# myom1b (Myomesin 1b), Danio rerio

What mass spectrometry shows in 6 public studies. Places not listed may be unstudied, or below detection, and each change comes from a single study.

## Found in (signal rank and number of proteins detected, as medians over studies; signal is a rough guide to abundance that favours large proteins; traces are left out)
- larva; rank 170 of 3700 (2 studies, 120 to 230)
- larval trunk; rank 310 of 5700 (1 study)
- heart atrium; rank 120 of 830 (1 study)
- embryo; rank 820 of 4600 (2 studies, 620 to 1000)